# AMPD2 co-immunoprecipitation from the membrane fraction of human monocytes

A membrane protein fraction was prepared from human monocytes, and AMP deaminase 2 (AMPD2) was immunoprecipitated with a specific antibody; an isotype IgG antibody served as the control. AMPD2 converts AMP to IMP inside the cell. The study proposes that AMPD2 also sits on the monocyte surface, where it could compete with the extracellular CD39–CD73 route that turns ATP into adenosine via AMP. However, the study found that higher surface AMPD2 expression did not impair extracellular adenosine production.

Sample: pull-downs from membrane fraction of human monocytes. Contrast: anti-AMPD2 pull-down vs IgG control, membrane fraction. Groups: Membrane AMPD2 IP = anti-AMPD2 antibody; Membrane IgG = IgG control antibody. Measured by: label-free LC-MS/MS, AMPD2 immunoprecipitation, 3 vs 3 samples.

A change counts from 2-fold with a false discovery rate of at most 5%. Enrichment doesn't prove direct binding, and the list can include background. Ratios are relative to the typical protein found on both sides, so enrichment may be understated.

Of 228 proteins tested, 5 were enriched.

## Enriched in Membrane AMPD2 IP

| gene | fold | consistent replicates |
| --- | --- | --- |
| ELAVL1 | 4.4-fold | 3/3 |
| IMPDH2 | 2.9-fold | 3/3 |
| HNRNPUL2 | 2.4-fold | 3/3 |
| HNRNPC | 2.1-fold | 3/3 |

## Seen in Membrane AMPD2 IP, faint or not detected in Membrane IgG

| symbol | replicates detected |
| --- | --- |
| AMPD2 | 3/3 |

IMPDH2, the enzyme that converts IMP (the product of AMPD2) to XMP, co-purifies with the bait. ELAVL1, HNRNPC and HNRNPUL2 are abundant RNA-binding proteins that often bind antibody beads non-specifically, so their enrichment needs independent confirmation.